Beta-lactamase domain protein (Fjoh_4881) in Flavobacterium johnsoniae [A5FA92]

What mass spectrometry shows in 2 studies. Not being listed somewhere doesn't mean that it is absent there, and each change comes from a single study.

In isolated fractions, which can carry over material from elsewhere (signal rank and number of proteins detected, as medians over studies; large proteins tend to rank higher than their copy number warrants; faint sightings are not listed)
* cultured cells, soluble fraction [#32 of 2400 (1 study)]
* cultured cells, membranes [#140 of 1800 (1 study)]
* cultured cells, culture medium [#230 of 1200 (1 study)]
* cultured cells, outer membrane [#450 of 1800 (1 study)]